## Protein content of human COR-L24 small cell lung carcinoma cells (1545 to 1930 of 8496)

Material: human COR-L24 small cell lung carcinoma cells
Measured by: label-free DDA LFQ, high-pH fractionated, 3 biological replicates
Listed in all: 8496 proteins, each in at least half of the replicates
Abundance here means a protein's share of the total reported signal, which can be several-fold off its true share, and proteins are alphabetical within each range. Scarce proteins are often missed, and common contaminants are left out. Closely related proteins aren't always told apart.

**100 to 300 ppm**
ABCD3
ACOT7
ACTR10
ADK
AGO3
AP1G2
APPL2
ARF5
ARHGAP35
ARHGEF7
ATL1
ATL3
ATP6V0D1
ATP6V1C1
CADPS
CNTNAP5
CRYZ
CUX1
CXADR
DDAH2
DDX24
DIABLO
DIDO1
DLG1
DNAJC10
DNM3
DNTTIP2
DSP
EIF3K
EMD
EPHA7
ERICH3
ESD
ESYT2
FAM120A
FECH
FIP1L1
FTSJ3
GBF1
GNAI3
GOLPH3
GPS1
HBS1L
INPP5B
INSR
INTS3
ITGB1
KANK4
KIF2C
KPNA4
KPNA6
LAMTOR3
LAP3
LBR
LIG1
LIMA1
LIPA
LUC7L3
MAT2A
MRE11
MREG
MTHFD2
MYO3B
NDRG3
NDUFS2
NECTIN2
NIF3L1
NIT2
NUP85
PADI2
PCDH8
PCNT
PCYOX1
PDE2A
PLPBP
PPFIA1
PPP6R3
PRKCA
PRPF31
PRPS2
PRTFDC1
PSMB2
PSME3
PTK2
PTPA
RABGGTA
RAD23A
RBM38
RBP1
RCC1
RDH14
ROBO1
RPAP3
RPP30
RPS21
RPS5
RPS6KA5
RRAGC
RTCA
SARM1
SCD
SCYL2
SEC11A
SEL1L
SFXN3
SH3PXD2A
SKP1
SLC12A7
SMARCE1
SNRNP40
SNX2
SYT13
TAGLN2
TBC1D15
TBCA
TBL3
TFG
THOC1
TM9SF3
TMEM132A
TOLLIP
TRIP12
TRIP13
TXN2
UBE2C
UBE2O
UBQLN2
UFL1
UQCRC2
USP11
VANGL2
VPS33B
WASHC2C
WBP11
WDHD1
WDR3
WDR44
WDR75
YES1

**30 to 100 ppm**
ABHD14B
ACAA1
ACADM
ACKR3
ACOX1
ACSL1
ACSS2
ACVR1B
ADD1
ADSS2
AKAP17A
AKAP8L
AP1G1
ARF4
ARF6
ARFGAP3
ARPC2
ARPC5
ASCC3
ATG4B
ATP2B4
BAX
BCAS2
BCL2L13
BLVRB
BROX
BTAF1
BZW1
BZW2
CAPN2
CAPZA2
CAT
CBFB
CCDC47
CDK2
CEP250
CLIP1
COG1
COPG2
COPS3
COPS5
COX4I1
CPSF7
CRNKL1
CSTB
CSTF1
CSTF2T
CSTF3
CTR9
CYFIP2
CYP51A1
DARS2
DBI
DDR1
DDRGK1
DDX19A
DDX50
DDX54
DENR
DHX16
DISC1
DNAAF5
DNAJC7
DNM1
DPF2
DUSP15
ECH1
EEF1E1
EHD1
EIF2B1
EIF2B5
ELAC2
ELP3
ENY2
FAHD2A
FAM114A2
FAU
FLII
FSD1
FTH1
GAR1
GDAP2
GLMN
GMDS
GNAO1
GOLGA5
GPC6
GSN
GSTM4
GUSB
HDAC6
HIBCH
HM13
HSP90AB4P
HYI
IGFBP2
IK
INTS1
ISOC2
ITPR3
KDM3A
KDM3B
KIF13B
KIF3A
KIF5C
KLC4
LACTB
LANCL1
LPCAT1
LRPAP1
MAP4K4
MAPRE2
MBOAT7
MCAM
METAP2
MGMT
MRPL12
MYDGF
MYEF2
NAV1
NCAPH
NCK2
NDUFA9
NDUFB10
NECTIN1
NEDD4L
NISCH
NPC1
NUCKS1
NUP54
OAS3
OSBPL1A
OXCT1
OXSR1
PCYT1A
PDCD10
PDCL3
PDIA5
PDK1
PEG10
PFDN1
PICALM
PKN2
PLAA
PLOD3
PLRG1
PMPCB
POFUT1
PPM1E
PPP1R12A
PPP1R8
PPP2R5E
PPP4C
PPP4R3A
PRKACG
PRKAR2A
PRPF3
PRRC1
PSMA3
PSMB7
PSMD5
PSMD8
PSMF1
PUM3
PURA
PUS7
RAB3B
RAB3D
RAB5B
RABEP1
RACGAP1
RAI1
RALB
RALGAPB
RBM12B
RELCH
REPS1
ROCK1
RPL32
RPL35A
RPS24
RRP12
SCAF8
SCLY
SDF2L1
SEC13
SEMA4C
SEPHS1
SF3A2
SF3B6
SH3GLB1
SKIC2
SLC25A12
SLC25A24
SLTM
SMARCA1
SNRPA
SNX9
SPR
SQLE
SRM
SSR1
STK24
STRBP
STX12
STX6
STX7
STX8
STXBP2
SUMO1
SVIL
SYAP1
TACC2
TANC1
TBK1
TECPR1
TESC
TFAM
THY1
TJP1
TJP2
TMCO1
TMEM205
TMEM43
TMSB4X
TOMM40
TSFM
TTC7B
TUBB4A
TUBG1
TXNDC12
UBA5
UBE2I
UBE2K
UBE4A
UBR5
UBXN1
UNC5B
UTP14A
UTP20
VIRMA
VPS50
VPS53
WASHC5
XAB2
XRCC1
ZC3HAV1